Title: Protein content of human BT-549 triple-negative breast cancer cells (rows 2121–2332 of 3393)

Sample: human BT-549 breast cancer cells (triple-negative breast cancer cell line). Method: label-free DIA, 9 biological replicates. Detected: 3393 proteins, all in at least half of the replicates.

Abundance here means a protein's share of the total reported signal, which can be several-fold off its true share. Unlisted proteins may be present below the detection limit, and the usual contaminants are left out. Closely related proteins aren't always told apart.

MRPS21 (Small ribosomal subunit protein bS21m); 40 ppm
LNPEP (Leucyl-cystinyl aminopeptidase); 40 ppm
PUM1 (Pumilio homolog 1); 40 ppm
CD109 (CD109 antigen); 40 ppm
NUDT4B/NUDT4 (Diphosphoinositol polyphosphate phosphohydrolase NUDT4B); 40 ppm
SBSPON (Somatomedin-B and thrombospondin type-1 domain-containing protein); 40 ppm
CD99L2 (CD99 antigen-like protein 2); 40 ppm
PSMG2 (Proteasome assembly chaperone 2); 40 ppm
SIL1 (Nucleotide exchange factor SIL1); 40 ppm
SHC1 (SHC-transforming protein 1); 40 ppm
UCK2 (Uridine-cytidine kinase 2); 40 ppm
COL1A2 (Collagen alpha-2(I) chain); 40 ppm
AP3D1 (AP-3 complex subunit delta-1); 40 ppm
TMEM245 (Transmembrane protein 245); 40 ppm
PRPS2 (Ribose-phosphate pyrophosphokinase 2); 40 ppm
DDX24 (ATP-dependent RNA helicase DDX24); 39 ppm
KIF1C (Kinesin-like protein KIF1C); 39 ppm
AAK1 (AP2-associated protein kinase 1); 39 ppm
ARMC6 (Armadillo repeat-containing protein 6); 39 ppm
TMEM33 (Transmembrane protein 33); 39 ppm
PPP6C (Serine/threonine-protein phosphatase 6 catalytic subunit); 39 ppm
PARP4 (Protein mono-ADP-ribosyltransferase PARP4); 39 ppm
BTF3L4 (Transcription factor BTF3 homolog 4); 39 ppm
SEC24A (Protein transport protein Sec24A); 39 ppm
EIF4A2 (Eukaryotic initiation factor 4A-II); 39 ppm
IRF2BP2 (Interferon regulatory factor 2-binding protein 2); 39 ppm
PCK2 (Phosphoenolpyruvate carboxykinase [GTP], mitochondrial); 39 ppm
EXOSC4 (Exosome complex component RRP41); 39 ppm
IDI1 (Isopentenyl-diphosphate Delta-isomerase 1); 39 ppm
CCN1 (CCN family member 1); 39 ppm
SEC11A (Signal peptidase complex catalytic subunit SEC11A); 39 ppm
NOP9 (Nucleolar protein 9); 38 ppm
STX10 (Syntaxin-10); 38 ppm
RRM2 (Ribonucleoside-diphosphate reductase subunit M2); 38 ppm
SURF6 (Surfeit locus protein 6); 38 ppm
HBS1L (HBS1-like protein); 38 ppm
PRPF4 (U4/U6 small nuclear ribonucleoprotein Prp4); 38 ppm
CAP2 (Adenylyl cyclase-associated protein 2); 38 ppm
DNAJC13 (DnaJ homolog subfamily C member 13); 38 ppm
SACM1L (Phosphatidylinositol-3-phosphatase SAC1); 38 ppm
EXOC7 (Exocyst complex component 7); 38 ppm
POLR2A (DNA-directed RNA polymerase II subunit RPB1); 38 ppm
PAFAH1B2 (Platelet-activating factor acetylhydrolase IB subunit alpha2); 38 ppm
ECI2 (Enoyl-CoA delta isomerase 2); 38 ppm
DYNC1LI1 (Cytoplasmic dynein 1 light intermediate chain 1); 38 ppm
TST (Thiosulfate sulfurtransferase); 38 ppm
RAB8A (Ras-related protein Rab-8A); 38 ppm
DCXR (L-xylulose reductase); 38 ppm
TGFBI (Transforming growth factor-beta-induced protein ig-h3); 38 ppm
P3H3 (Prolyl 3-hydroxylase 3); 38 ppm
CSPG4 (Chondroitin sulfate proteoglycan 4); 38 ppm
BCAT2 (Branched-chain-amino-acid aminotransferase, mitochondrial); 38 ppm
PNP (Purine nucleoside phosphorylase); 38 ppm
SYNE2 (Nesprin-2); 38 ppm
LTA4H (Leukotriene A-4 hydrolase); 38 ppm
ZDHHC5 (Palmitoyltransferase ZDHHC5); 38 ppm
NUP54 (Nucleoporin p54); 38 ppm
KRT18 (Keratin, type I cytoskeletal 18); 37 ppm
TNS3 (Tensin-3); 37 ppm
GHITM (Growth hormone-inducible transmembrane protein); 37 ppm
POLDIP2 (Polymerase delta-interacting protein 2); 37 ppm
NDUFB3 (NADH dehydrogenase [ubiquinone] 1 beta subcomplex subunit 3); 37 ppm
NECTIN2 (Nectin-2); 37 ppm
PNPT1 (Polyribonucleotide nucleotidyltransferase 1, mitochondrial); 37 ppm
PHLDB2 (Pleckstrin homology-like domain family B member 2); 37 ppm
USP24 (Ubiquitin carboxyl-terminal hydrolase 24); 37 ppm
GABARAPL2 (Gamma-aminobutyric acid receptor-associated protein-like 2); 37 ppm
LSM1 (U6 snRNA-associated Sm-like protein LSm1); 37 ppm
PDXDC1 (Pyridoxal-dependent decarboxylase domain-containing protein 1); 37 ppm
SMARCC1 (SWI/SNF complex subunit SMARCC1); 37 ppm
EGLN1 (Egl nine homolog 1); 37 ppm
NCAPD2 (Condensin complex subunit 1); 37 ppm
MRPL23 (Large ribosomal subunit protein uL23m); 37 ppm
HPCAL1 (Hippocalcin-like protein 1); 37 ppm
TGOLN2 (Trans-Golgi network integral membrane protein 2); 36 ppm
TIMM21 (Mitochondrial import inner membrane translocase subunit Tim21); 36 ppm
NFKB1 (Nuclear factor NF-kappa-B p105 subunit); 36 ppm
GADD45GIP1 (Large ribosomal subunit protein mL64); 36 ppm
ARL2 (ADP-ribosylation factor-like protein 2); 36 ppm
EXOSC6 (Exosome complex component MTR3); 36 ppm
RDH11 (Retinol dehydrogenase 11); 36 ppm
IST1 (IST1 homolog); 36 ppm
TBC1D15 (TBC1 domain family member 15); 36 ppm
WDR82 (WD repeat-containing protein 82); 36 ppm
SCFD1 (Sec1 family domain-containing protein 1); 36 ppm
ZC3H13 (Zinc finger CCCH domain-containing protein 13); 36 ppm
PLEKHF1 (Pleckstrin homology domain-containing family F member 1); 36 ppm
SREK1 (Splicing regulatory glutamine/lysine-rich protein 1); 36 ppm
EMC6 (ER membrane protein complex subunit 6); 36 ppm
DAB2 (Disabled homolog 2); 36 ppm
FBN1 (Fibrillin-1); 36 ppm
PTBP3 (Polypyrimidine tract-binding protein 3); 36 ppm
IVD (Isovaleryl-CoA dehydrogenase, mitochondrial); 36 ppm
SNX1 (Sorting nexin-1); 35 ppm
RBM34 (RNA-binding protein 34); 35 ppm
TWSG1 (Twisted gastrulation protein homolog 1); 35 ppm
PSMG1 (Proteasome assembly chaperone 1); 35 ppm
AKR7A2 (Aflatoxin B1 aldehyde reductase member 2); 35 ppm
PRRC2A (Protein PRRC2A); 35 ppm
FHL2 (Four and a half LIM domains protein 2); 35 ppm
DNAJB6 (DnaJ homolog subfamily B member 6); 35 ppm
MRPS22 (Small ribosomal subunit protein mS22); 35 ppm
MTOR (Serine/threonine-protein kinase mTOR); 35 ppm
ZPR1 (Zinc finger protein ZPR1); 35 ppm
PFKM (ATP-dependent 6-phosphofructokinase, muscle type); 35 ppm
LIMS1 (LIM and senescent cell antigen-like-containing domain protein 1); 35 ppm
GPHN (Gephyrin); 35 ppm
DHX30 (ATP-dependent RNA helicase DHX30); 35 ppm
LDLR (Low-density lipoprotein receptor); 35 ppm
NIT1 (Deaminated glutathione amidase); 35 ppm
ECE1 (Endothelin-converting enzyme 1); 35 ppm
ACOT1 (Acyl-coenzyme A thioesterase 1); 35 ppm
RBBP9 (Serine hydrolase RBBP9); 35 ppm
PLIN2 (Perilipin-2); 35 ppm
SPART (Spartin); 35 ppm
KIFBP (KIF-binding protein); 35 ppm
GOLPH3 (Golgi phosphoprotein 3); 35 ppm
ARFGEF3 (Brefeldin A-inhibited guanine nucleotide-exchange protein 3); 35 ppm
PLPP2 (Phospholipid phosphatase 2); 35 ppm
MRPL1 (Large ribosomal subunit protein uL1m); 34 ppm
CENPB (Major centromere autoantigen B); 34 ppm
TP53 (Cellular tumor antigen p53); 34 ppm
STXBP3 (Syntaxin-binding protein 3); 34 ppm
MECP2 (Methyl-CpG-binding protein 2); 34 ppm
NUP62 (Nuclear pore glycoprotein p62); 34 ppm
MRPL44 (Large ribosomal subunit protein mL44); 34 ppm
MIA3 (Transport and Golgi organization protein 1 homolog); 34 ppm
PRPSAP2 (Phosphoribosyl pyrophosphate synthase-associated protein 2); 34 ppm
CEP170 (Centrosomal protein of 170 kDa); 34 ppm
TRMT6 (tRNA (adenine(58)-N(1))-methyltransferase non-catalytic subunit TRM6); 34 ppm
ZNF326 (DBIRD complex subunit ZNF326); 34 ppm
LSM7 (U6 snRNA-associated Sm-like protein LSm7); 34 ppm
LSS (Lanosterol synthase); 34 ppm
GIPC1 (PDZ domain-containing protein GIPC1); 34 ppm
PYCR3 (Pyrroline-5-carboxylate reductase 3); 34 ppm
HSPBP1 (Hsp70-binding protein 1); 34 ppm
EPS15L1 (Epidermal growth factor receptor substrate 15-like 1); 34 ppm
RMDN1 (Regulator of microtubule dynamics protein 1); 34 ppm
GMPPA (Mannose-1-phosphate guanylyltransferase regulatory subunit alpha); 34 ppm
UBE3C (Ubiquitin-protein ligase E3C); 33 ppm
TBC1D9B (TBC1 domain family member 9B); 33 ppm
UHRF1 (E3 ubiquitin-protein ligase UHRF1); 33 ppm
CD82 (CD82 antigen); 33 ppm
NTPCR (Cancer-related nucleoside-triphosphatase); 33 ppm
SEPTIN8 (Septin-8); 33 ppm
IDH3B (Isocitrate dehydrogenase [NAD] subunit beta, mitochondrial); 33 ppm
SMARCA4 (SWI/SNF-related matrix-associated actin-dependent regulator of chromatin subfamily A member 4); 33 ppm
SLC25A10 (Mitochondrial dicarboxylate carrier); 33 ppm
CTNNBL1 (Beta-catenin-like protein 1); 33 ppm
SYAP1 (Synapse-associated protein 1); 33 ppm
SRP19 (Signal recognition particle 19 kDa protein); 33 ppm
VAC14 (Protein VAC14 homolog); 33 ppm
SVIL (Supervillin); 33 ppm
MRPL39 (Large ribosomal subunit protein mL39); 33 ppm
NUP50 (Nuclear pore complex protein Nup50); 32 ppm
NUP35 (Nucleoporin NUP35); 32 ppm
CARHSP1 (Calcium-regulated heat-stable protein 1); 32 ppm
TSG101 (Tumor susceptibility gene 101 protein); 32 ppm
RFC5 (Replication factor C subunit 5); 32 ppm
SUPV3L1 (ATP-dependent RNA helicase SUPV3L1, mitochondrial); 32 ppm
MICALL1 (MICAL-like protein 1); 32 ppm
WDR55 (WD repeat-containing protein 55); 32 ppm
NDUFA3 (NADH dehydrogenase [ubiquinone] 1 alpha subcomplex subunit 3); 32 ppm
MRPL58 (Large ribosomal subunit protein mL62); 32 ppm
SMCHD1 (Structural maintenance of chromosomes flexible hinge domain-containing protein 1); 32 ppm
FLOT2 (Flotillin-2); 32 ppm
LIMD1 (LIM domain-containing protein 1); 32 ppm
DRG2 (Developmentally-regulated GTP-binding protein 2); 32 ppm
PHPT1 (14 kDa phosphohistidine phosphatase); 32 ppm
BYSL (Bystin); 32 ppm
CDK7 (Cyclin-dependent kinase 7); 32 ppm
PUM3 (Pumilio homolog 3); 32 ppm
PCID2 (PCI domain-containing protein 2); 32 ppm
BPGM (Bisphosphoglycerate mutase); 32 ppm
ENY2 (Transcription and mRNA export factor ENY2); 32 ppm
MRPL41 (Large ribosomal subunit protein mL41); 31 ppm
TSNAX (Translin-associated protein X); 31 ppm
DNAJB12 (DnaJ homolog subfamily B member 12); 31 ppm
RPRD1B (Regulation of nuclear pre-mRNA domain-containing protein 1B); 31 ppm
THOC1 (THO complex subunit 1); 31 ppm
SMARCA1 (SWI/SNF-related matrix-associated actin-dependent regulator of chromatin subfamily A member 1); 31 ppm
MRPL24 (Large ribosomal subunit protein uL24m); 31 ppm
SWAP70 (Switch-associated protein 70); 31 ppm
TNPO2 (Transportin-2); 31 ppm
MRPS34 (Small ribosomal subunit protein mS34); 31 ppm
RB1CC1 (RB1-inducible coiled-coil protein 1); 31 ppm
PELO (Protein pelota homolog); 31 ppm
UBXN4 (UBX domain-containing protein 4); 31 ppm
MACF1 (Microtubule-actin cross-linking factor 1, isoforms 1/2/3/4/5); 31 ppm
PCYOX1 (Prenylcysteine oxidase 1); 31 ppm
CHMP4A (Charged multivesicular body protein 4a); 31 ppm
COPS6 (COP9 signalosome complex subunit 6); 31 ppm
MYO9B (Unconventional myosin-IXb); 31 ppm
ATP6V0A1 (V-type proton ATPase 116 kDa subunit a 1); 31 ppm
GNPNAT1 (Glucosamine 6-phosphate N-acetyltransferase); 31 ppm
NDUFAF3 (NADH dehydrogenase [ubiquinone] 1 alpha subcomplex assembly factor 3); 30 ppm
FXR2 (RNA-binding protein FXR2); 30 ppm
AFG2A (ATPase family gene 2 protein homolog A); 30 ppm
CFAP20 (Cilia- and flagella-associated protein 20); 30 ppm
DAGLB (Diacylglycerol lipase-beta); 30 ppm
AGPAT5 (1-acyl-sn-glycerol-3-phosphate acyltransferase epsilon); 30 ppm
CSTF3 (Cleavage stimulation factor subunit 3); 30 ppm
DDX54 (ATP-dependent RNA helicase DDX54); 30 ppm
GMPR2 (GMP reductase 2); 30 ppm
OPTN (Optineurin); 30 ppm
LAMTOR2 (Ragulator complex protein LAMTOR2); 30 ppm
SPG21 (Maspardin); 30 ppm
PLCB3 (1-phosphatidylinositol 4,5-bisphosphate phosphodiesterase beta-3); 30 ppm
PLA2G4A (Cytosolic phospholipase A2); 30 ppm
MARCHF5 (E3 ubiquitin-protein ligase MARCHF5); 30 ppm
RP2 (Protein XRP2); 30 ppm
SKIC3 (Superkiller complex protein 3); 30 ppm